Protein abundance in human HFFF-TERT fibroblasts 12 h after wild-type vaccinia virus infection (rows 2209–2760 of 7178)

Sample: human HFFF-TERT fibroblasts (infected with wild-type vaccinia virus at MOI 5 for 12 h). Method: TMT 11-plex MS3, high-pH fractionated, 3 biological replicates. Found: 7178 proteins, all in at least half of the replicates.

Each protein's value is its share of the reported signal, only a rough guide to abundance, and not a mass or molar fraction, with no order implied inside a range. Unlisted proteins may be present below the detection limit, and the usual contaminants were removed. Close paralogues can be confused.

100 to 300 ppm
AARSD1
ABCD3
ACSF2
ADAM9
ADGRE5
ADI1
ADNP
AFAP1
AGL
AK4
ALG2
ANKRD17
ANO6
APPL1
ARAP1
ARHGAP21
ARHGAP29
ARL6IP5
ARMC8
ASAP2
ASS1
ATAD3A
ATG16L1
ATOX1
ATP1B3
ATP5PB
ATXN10
BICD1
BLVRB
BPGM
BSG
BUD31
CARHSP1
CASP4
CD63
CDC23
CDK13
CDK2
CHAMP1
CHMP2A
CHMP2B
CHMP4A
CIAPIN1
CIRBP
CLCC1
CLPX
CNBP
COG6
COPE
COPS2
COPS6
COX5B
CPSF1
CPSF3
CRNKL1
CSNK2A2
CTSC
CUTA
CWC15
DBT
DCPS
DDX41
DDX50
DDX54
DHX57
DICER1
DNAAF10
DNM1
DOP1B
EBNA1BP2
EEF1E1
EFHD1
EGFR
EIF1AX
EIF1B
ELP1
ENSA
EOGT
EPHX1
EPN1
ERAP2
EXOC6B
FARSA
FGD4
FHIP2A
FKBP14
FKBP2
FMR1
FSTL1
GABPA
GALK1
GATAD2A
GLA
GLT8D1
GMPPA
GNPNAT1
GPSM1
GSTM5
GTF2E2
H1-1
H2AZ1
HABP4
HAT1
HDAC1
HEATR3
HEATR5B
HEBP1
HLTF
HMGA2
HMGN5
HMOX2
HOMER3
HSD17B11
HSPA4L
HSPB8
HSPBP1
HTRA1
IDI1
IKBKG
INTS3
ITGA11
ITGA4
ITPA
JPT1
KNOP1
KPNA2
L1CAM
LACTB2
LIG1
LIMS2
LNPEP
LNPK
LRSAM1
MAP2K1
MAP3K7
MAPK1
MAPK14
ME2
MED1
MET
MICAL2
MOCS2
MPI
MRPL15
MTCH2
MTPN
NAA50
NAGK
NAXE
NCOR1
NECAP2
NEDD1
NF1
NFAT5
NFATC4
NFKB2
NHLRC2
NIPSNAP1
NOTCH2
NRBP1
NRP1
NSD2
NT5DC1
NUB1
NUDT21
NUF2
NUP160
NUP188
NUP85
NXN
OPG027 from Vaccinia virus
OPG031 from Vaccinia virus
OPG056 from Vaccinia virus
OPG070 from Vaccinia virus
OPG153 from Vaccinia virus
OS9
PAK1IP1
PAK3
PARD3
PDCD10
PDE12
PFDN1
PFN2
PIP4K2B
PKD2
PKLR
PLXNA1
PMM1
PNP
POFUT1
POGZ
PPIC
PPIH
PPIL2
PPIL4
PPP1CB
PPP4R3B
PREPL
PRKAR1B
PRPSAP2
PSMD7
PSMD8
PTPA
QDPR
QKI
QSOX2
RAB10
RAB6A
RABEP2
RASAL2
RB1
RBCK1
RBM12
RBM27
RBM4
RECK
RFC2
RFC4
RNPS1
RPL36
RPRD2
RPS27A
RRAS2
RRP1
SBF1
SERPINB1
SETD2
SFXN1
SH3GLB2
SKIC8
SLAIN2
SLC25A12
SLC25A22
SNRPB
SNRPF
SNTB1
SNX33
SNX4
SRGAP2
SRSF5
SRSF6
SSBP1
SSH3
STBD1
STING1
STK38
STUB1
TAOK2
TDRD7
TEX2
TFAM
TLE4
TM9SF3
TMEM30A
TMSB10
TNPO3
TP53BP2
TPX2
TRIP13
TRIP6
TTC1
TXNRD2
UAP1L1
UBASH3B
UBE2K
UBR7
UBXN1
UFD1
UGGT2
UROD
USP24
VPS29
VPS33B
VPS35L
VPS4A
VRK1
WDR26
WDR47
WIZ
XRCC4
YTHDC1
ZC3H7A
ZMYM3
ZNF207
ZNF512B
ZZEF1

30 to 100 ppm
ABCC4
ABRAXAS2
ACAT2
ACOX3
AGFG1
AIDA
AKT1
ANAPC1
APOL2
ARFGAP1
ARFGEF2
ARGLU1
ARHGEF10
ARID1B
ARID2
ATP11C
ATP1A3
ATP1B1
BAIAP2L1
BCAT1
BLMH
BROX
C19orf53
C2orf49
CAMSAP1
CCDC80
CCDC9
CD151
CD9
CEMIP2
CENPC
CEP55
CEP97
CHID1
CHLSN
CHMP3
CMAS
CNOT3
CNST
COX6B1
CPPED1
CPSF7
CPT2
CRELD2
CSNK1A1
CSTF1
CTBP2
CTNNBL1
CYP20A1
DAB2IP
DCAF13
DDAH1
DFFA
DHCR24
DHRS7
DIABLO
DNPEP
DTD1
DUT
EHMT2
EIF2D
EIF6
ELAC2
EPG5
EPS8L2
ERCC3
ETFDH
EXOC8
EXOSC1
FDFT1
FGF2
FHL3
FLJ45252
FOXK1
GALE
GAPVD1
GCLC
GFUS
GGCT
GGH
GIPC1
GNPAT
GNPDA1
GOLPH3
GORASP2
GPATCH4
GPX4
GSK3A
GSTK1
GSTM2
H1-2
HAGH
HDAC7
HLA-B
HMBS
HMGN2
IDH3B
IPO4
JAG1
JPH2
KIF1B
KIF3A
KIF3B
KIRREL1
KPNA6
LARP6
LAS1L
LEMD2
LRCH1
LSM14A
M6PR
MACO1
MAN2A1
MAP4K5
MAPK3
MAPK8
MAPRE3
MARK2
MCFD2
MCTS1
MECP2
MFAP1
MGST1
MINPP1
MOB1B
MORC3
MOSPD2
MRPL11
MRPL44
MRPL58
MRPS18A
MTMR9
MYO10
NCLN
NDUFS8
NDUFV3
NEFH
NENF
NOL10
NOL6
NRDC
NSRP1
NTN4
NUMB
NUP62
OPG022 from Vaccinia virus
OPG044 from Vaccinia virus
OPG127 from Vaccinia virus
OPG147 from Vaccinia virus
OPG164 from Vaccinia virus
OPG173 from Vaccinia virus
OPG175 from Vaccinia virus
OSBPL9
PAIP1
PARP14
PGM2L1
PI4KA
PIGS
PIK3CA
PIN1
PLBD2
PLCB1
PLEKHO2
PLRG1
PMPCA
PNKP
PPCS
PPP4R2
PRC1
PTPN14
PUS1
PYCR2
RAB21
RAB23
RAB2B
RAB32
RALA
RARS2
RBM33
RBMS2
RDH11
RFC3
RHOG
RICTOR
RIN1
RMDN1
RMDN3
RNASEH2A
RNF31
RPL35
RPL38
RPRD1B
RPS6KA3
RPTOR
RRAGB
RTN3
S100A4
SAMD4B
SAR1A
SCPEP1
SEPTIN4
SERPINE1
SH3GLB1
SIPA1
SKIC2
SLC12A2
SLC25A11
SMARCD2
SNAP23
SNRPB2
SP1
SQSTM1
SRBD1
SRI
SSR1
STAM2
STAMBP
STARD13
STIM1
STOML2
STRN3
STRN4
STX4
STX7
SUMO3
SYNPO
TBC1D9B
TBCC
TBCD
TBK1
THOC5
THOC7
TK1
TNIK
TNS2
TOR1B
TPMT
TSFM
TSNAX
TUT7
UBAP2
UBE2H
UBE2L3
UBE2V2
UBLCP1
UBR2
UEVLD
UIMC1
UPF3B
UQCRB
URI1
USP39
UTP15
UTP18
VAC14
VAMP7
VPS33A
VPS41
WDR77
XRCC1
YARS2
ZC3HAV1L
ZC3HC1
ZFYVE1
ZMYM4
ZNF330